# Metabolites annotated in tomato (Solanum lycopersicum) fruit mesocarp by positive-mode LC-MS/MS

The mesocarp, the fleshy middle layer of the tomato fruit wall that forms most of the edible pericarp, was profiled by untargeted liquid chromatography–tandem mass spectrometry in positive ionization mode. Samples combine fruit from endophyte-inoculated and uninoculated plants. Identities are based on fragment spectrum library matches.

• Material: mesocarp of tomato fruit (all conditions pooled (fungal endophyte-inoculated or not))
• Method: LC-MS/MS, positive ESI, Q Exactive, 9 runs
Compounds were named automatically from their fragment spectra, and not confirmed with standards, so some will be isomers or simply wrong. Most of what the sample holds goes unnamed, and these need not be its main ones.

Feruloyltyramine: found in 9 of 9 runs; Caffeoylputrescine: found in 8 of 9 runs; Feruloylputrescine: found in 8 of 9 runs; N6-Succinyladenosine: found in 8 of 9 runs; Pantothenic acid: found in 8 of 9 runs; Phosphocholine: found in 8 of 9 runs; Sinapic acid: found in 8 of 9 runs; Spermidine: found in 8 of 9 runs; Citric acid: found in 7 of 9 runs; Feruloylagmatine: found in 7 of 9 runs; gamma-Glutamylglutamic acid: found in 7 of 9 runs; Guanine: found in 7 of 9 runs; N-Feruloyl-3-methoxytyramine: found in 7 of 9 runs; N6-Threonylcarbamoyladenosine: found in 7 of 9 runs; Asp-Phe: found in 6 of 9 runs; Glutamine: found in 6 of 9 runs; Lumichrome: found in 5 of 9 runs; Tetrahydroharman-3-carboxylic acid: found in 5 of 9 runs.
Tryptophan: found in 5 of 9 runs; 5'-Deoxy-5'-(methylsulfinyl)adenosine: found in 4 of 9 runs; AMP: found in 4 of 9 runs; Methionine: found in 4 of 9 runs; Uracil: found in 4 of 9 runs; Cinnamic acid: found in 3 of 9 runs; Glu-Tyr: found in 3 of 9 runs; Thr-Phe: found in 3 of 9 runs; Val-Tyr: found in 3 of 9 runs; Valylproline: found in 3 of 9 runs; gamma-Glutamylcysteine: found in 2 of 9 runs; Histidine: found in 2 of 9 runs; Kynurenine: found in 2 of 9 runs; Phenylalanyl-tryptophan: found in 2 of 9 runs; pyroGlu-Pro: found in 2 of 9 runs; Trp-Gly: found in 2 of 9 runs; Tyrosyl-proline: found in 2 of 9 runs.

Hydroxycinnamic acid amides recur across nearly all runs, including feruloyltyramine, caffeoylputrescine, feruloylputrescine and feruloylagmatine, as does sinapic acid. Tryptophan and its breakdown product kynurenine were also annotated, along with lumichrome, a degradation product of riboflavin.